# Htr2a, 5-hydroxytryptamine receptor 2A, Mus musculus [P35363]

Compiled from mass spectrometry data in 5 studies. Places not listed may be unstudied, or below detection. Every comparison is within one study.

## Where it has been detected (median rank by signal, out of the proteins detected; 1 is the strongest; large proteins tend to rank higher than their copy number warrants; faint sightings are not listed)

• cortex | #4300 of 6700 (1 study)
• prefrontal cortex | #4300 of 6400 (1 study)
• lung | #6200 of 9700 (1 study)

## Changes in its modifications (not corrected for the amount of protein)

• S280+S282 phosphorylation (P35363): TrkC D240A;D242A knock-in vs wild type [cortex of 4-6 week-old mice]: 1.4x higher (n=4)
• S298 phosphorylation (P35363): high KCl (56 mM, 5 min) vs low KCl (5.6 mM, 5 min) [cultured hippocampal neurons from mouse embryos (DIV21)]: 1.6x lower (n=4)